# Os01g0550100 (Ubiquitin carboxyl-terminal hydrolase) in Oryza sativa

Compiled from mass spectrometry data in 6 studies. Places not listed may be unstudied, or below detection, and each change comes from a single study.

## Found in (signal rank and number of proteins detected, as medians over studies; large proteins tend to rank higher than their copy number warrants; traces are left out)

- cultured cells; rank 390 of 1900 (1 study)
- seed; rank 700 of 6000 (1 study)
- shoot (Oryza sativa with Rhizoctonia solani); rank 860 of 4300 (1 study)
- shoot; rank 910 of 4300 (1 study)
- seedling; rank 1200 of 4200 (1 study)
- leaf; rank 2100 of 7500 (3 studies, 410 to 3100)